# Rattus norvegicus Rps6kc1 (non-specific serine/threonine protein kinase) [D3Z991]

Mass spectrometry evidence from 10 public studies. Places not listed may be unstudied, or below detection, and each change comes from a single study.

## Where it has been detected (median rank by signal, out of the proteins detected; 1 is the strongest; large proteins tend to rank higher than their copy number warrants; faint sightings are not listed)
  frontal cortex: #2600 of 6700 (1 study)
  spinal cord: #2700 of 6900 (2 studies, 2100 to 3200)
  nucleus accumbens: #2700 of 4600 (1 study)
  hippocampus: #4600 of 8500 (2 studies, 4400 to 4700)
  neurointermediate lobe of pituitary: #5100 of 7800 (1 study)
  INS-1E cells: #6900 of 10000 (1 study)

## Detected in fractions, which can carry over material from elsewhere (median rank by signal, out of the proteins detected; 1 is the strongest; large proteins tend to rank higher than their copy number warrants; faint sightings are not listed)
  kidney, mitochondria: #150 of 810 (1 study)

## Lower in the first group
  cryoapplication spinal cord injury site vs intact (15 h), in spinal cord of adult Sprague-Dawley rats: 1.5× (n=2)

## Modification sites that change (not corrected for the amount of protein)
  S381 phosphorylation (D3Z991): hyperosmotic stress vs untreated, in differentiated rat L6 myotubes: 2.4× lower (n=3)
  S385 phosphorylation (D3Z991): hyperosmotic stress vs untreated, in differentiated rat L6 myotubes: 2.4× lower (n=3)
  S559 phosphorylation (D3Z991): DNP vs untreated, in differentiated rat L6 myotubes: 2× higher (n=4)
  S559 phosphorylation (D3Z991): aripiprazole vs untreated, in differentiated rat L6 myotubes: 1.7× higher (n=4)
  S559 phosphorylation (D3Z991): thapsigargin vs untreated, in differentiated rat L6 myotubes: 2× higher (n=4)
  S559 phosphorylation (D3Z991): hyperosmotic stress vs untreated, in differentiated rat L6 myotubes: 2.5× higher (n=3)
  S562 phosphorylation (D3Z991): DNP vs untreated, in differentiated rat L6 myotubes: 2× higher (n=4)
  S562 phosphorylation (D3Z991): aripiprazole vs untreated, in differentiated rat L6 myotubes: 1.8× higher (n=4)
  S562 phosphorylation (D3Z991): thapsigargin vs untreated, in differentiated rat L6 myotubes: 2× higher (n=4)
  S562 phosphorylation (D3Z991): hyperosmotic stress vs untreated, in differentiated rat L6 myotubes: 2.5× higher (n=3)